Hsdl1 – Inactive hydroxysteroid dehydrogenase-like protein 1, Rattus norvegicus [Q4V8B7]

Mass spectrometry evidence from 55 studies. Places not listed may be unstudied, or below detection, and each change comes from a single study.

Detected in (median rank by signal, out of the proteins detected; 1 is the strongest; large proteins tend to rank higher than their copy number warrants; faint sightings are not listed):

• Sertoli cells | #660 of 4400 (1 study)
• spinal cord | #1300 of 5500 (4 studies, 1200 to 2000)
• cultured neuronal cells | #1500 of 6300 (1 study)
• cerebral cortex | #1400 of 3900 (1 study)
• cortical neurons | #1300 of 3300 (2 studies, 360 to 2200)
• medial amygdala | #1700 of 4500 (1 study)
• frontal cortex | #2000 of 5800 (2 studies, 1800 to 2100)
• spermatocytes | #1700 of 4300 (1 study)
• cerebellar white matter | #1900 of 4900 (1 study)
• kidney | #2100 of 6200 (4 studies, 1700 to 3800)
• hippocampus | #1900 of 4800 (7 studies, 1400 to 2600)
• spermatids | #1800 of 4200 (1 study)
• nucleus accumbens | #2200 of 5900 (2 studies, 2000 to 2300)
• brain | #1600 of 3300 (7 studies, 1300 to 2700)
• cerebellum molecular layer | #2100 of 5100 (1 study)
• neurointermediate lobe of pituitary | #2600 of 7400 (2 studies)
• atrial cardiomyocytes | #2100 of 4400 (1 study)
• left atrium | #2500 of 5600 (1 study)
• right atrium | #2500 of 5700 (1 study)
• INS-1 832/13 cells | #1900 of 3200 (1 study)
• left ventricle | #2500 of 5400 (1 study)
• neocortex | #2000 of 3300 (1 study)
• NR8383 cells | #2700 of 6000 (1 study)
• primitive heart tube | #3000 of 7100 (1 study)
• right ventricle | #2600 of 5300 (1 study)
• PC12 cells | #2200 of 3600 (1 study)
• lateral septum | #2300 of 3800 (1 study)
• heart | #2600 of 4600 (5 studies, 2100 to 3000)
• glomerulus | #3000 of 6200 (1 study)
• heart left ventricle | #2200 of 3300 (2 studies, 2200 to 2300)
• thymus | #2400 of 3800 (1 study)
• testis | #2500 of 4200 (2 studies, 1700 to 3300)
• trigeminal ganglion | #2800 of 4800 (1 study)
• prostate | #2700 of 3900 (1 study)
• INS-1E cells | #4600 of 10000 (1 study)
• heart primordium | #4000 of 7200 (1 study)
• bone marrow mesenchymal stromal cells | #4100 of 7300 (1 study)
• kidney tubules | #3700 of 5900 (1 study)

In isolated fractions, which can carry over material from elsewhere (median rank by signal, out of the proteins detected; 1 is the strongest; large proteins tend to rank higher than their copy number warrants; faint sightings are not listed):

• cultured neurons, membranes | #530 of 2300 (1 study)
• frontal cortex, synaptosomes | #1400 of 6700 (1 study)
• INS-1E cells, membranes | #2300 of 9300 (1 study)

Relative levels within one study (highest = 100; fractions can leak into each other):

• kidney 100, testis 55, lung 33
• fractions of INS-1E cells: membranes 100, whole 34, nucleus 24

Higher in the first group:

• angiotumoroid (tumor cells plus microvascular fragments) vs tumor cell spheroid [angiotumoroids of primary rat breast tumor cells co-cultured with adipose-derived microvascular fragments in low-attachment culture vs spheroids of primary rat breast tumor cells grown in low-attachment culture]: 1.8× (n=4)
• 3 days of differentiation vs undifferentiated myoblasts [membrane-enriched fraction of rat L6 myoblast cell line differentiated into myotubes]: 1.5× (n=3)
• 7-day myotubes vs undifferentiated myoblasts [membrane-enriched fraction of rat L6 myoblast cell line differentiated into myotubes]: 1.6× (n=3)

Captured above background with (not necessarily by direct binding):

• UV crosslinking vs no UV, after pacSph labelling [streptavidin pull-downs of pacSph-labelled sphingolipid-protein complexes from Sgpl1-knockout rat Ins1E cells]: 6.6× (n=4, technical repeats)

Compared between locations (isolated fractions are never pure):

• membrane fraction vs total lysate [Rattus norvegicus INS-1E cells]: 2.4× higher (n=3)
• lung vs kidney [Rattus norvegicus]: 3.2× lower (n=4)
• testis vs kidney [Rattus norvegicus]: 1.7× lower (n=4)